# C4B63_59g115 stress-inducible protein STI1-like(fragment) in Trypanosoma cruzi

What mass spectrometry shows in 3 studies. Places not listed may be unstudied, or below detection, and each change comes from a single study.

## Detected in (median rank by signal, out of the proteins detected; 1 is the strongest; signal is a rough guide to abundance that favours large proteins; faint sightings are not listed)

trypomastigotes — #440 of 2300 (1 study)

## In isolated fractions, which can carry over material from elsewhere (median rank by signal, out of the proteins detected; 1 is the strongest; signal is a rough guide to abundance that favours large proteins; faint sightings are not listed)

cultured cells, soluble fraction — #47 of 2000 (1 study)

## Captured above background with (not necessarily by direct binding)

eIF4E3-GFP pull-down vs GFP alone, nutritional stress [tag pull-downs from Trypanosoma cruzi Dm28c epimastigotes expressing GFP-tagged proteins]: 2× (n=3)